**Adrenal gland metabolites after 8 weeks of treadmill training versus sedentary controls in female F344 rats**

Six-month-old female Fischer 344 rats were trained on a treadmill 5 days a week for 8 weeks at about 70% of maximal oxygen uptake, with sessions lengthening to 50 minutes a day. Sedentary controls from the same cohort sat on a stationary treadmill for short daily sessions. Whole adrenal glands were analysed by HILIC positive-mode mass spectrometry.

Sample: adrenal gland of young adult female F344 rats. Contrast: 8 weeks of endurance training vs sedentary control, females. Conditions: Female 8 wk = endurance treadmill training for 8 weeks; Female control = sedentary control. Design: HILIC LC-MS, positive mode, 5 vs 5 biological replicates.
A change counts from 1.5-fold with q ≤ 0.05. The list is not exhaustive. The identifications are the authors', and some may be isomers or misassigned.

Of 215 compounds tested, 4 were higher and 2 lower in “Female 8 wk” than in “Female control”.

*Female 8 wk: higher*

| Name | Fold change | Replicates agreeing | q |
| --- | --- | --- | --- |
| Pro-Gly | 2.7-fold | 5/5 | 0.02 |
| CAR 26:0 | 1.5-fold | 5/5 | 0.03 |
| CAR 16:0;OH | 1.5-fold | 5/5 | 0.04 |
| LPC 24:0 | 1.5-fold | 5/5 | 0.006 |

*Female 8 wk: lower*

| Metabolite | Fold change | Replicates agreeing | q |
| --- | --- | --- | --- |
| PC O-34:3 | 1.8-fold | 5/5 | 0.03 |
| CAR 20:0 | 1.7-fold | 5/5 | 0.03 |

A handful of metabolites differ, most notably the dipeptide Pro-Gly, which is higher after training. Some long-chain acylcarnitines move in opposite directions (CAR 16:0;OH higher, CAR 20:0 lower), and one lysophosphatidylcholine (LPC 24:0, higher) and one ether phosphatidylcholine (PC O-34:3, lower) also shift.